Homo sapiens Pancreatic polypeptide prohormone (PPY)

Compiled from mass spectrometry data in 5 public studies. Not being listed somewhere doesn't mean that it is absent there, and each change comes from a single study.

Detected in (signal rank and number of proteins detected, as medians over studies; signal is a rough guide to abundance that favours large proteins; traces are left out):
  pancreatic islets  #50 of 3600 (3 studies, 4 to 4200)
  ileal organoid cells  #4 of 22 (1 study)

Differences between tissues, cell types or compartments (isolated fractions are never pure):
  Venus-positive (proglucagon-expressing) cells vs Venus-negative cells — FACS-sorted cells from human ileal organoids with a Venus reporter in the proglucagon gene — quantified only in Venus positive (n=3)
  ductal organoids vs exocrine tissue — Homo sapiens — quantified only in Exocrine tissue (n=2)
  islets vs exocrine tissue, non-pregnant — Homo sapiens — quantified only in islet control (n=6)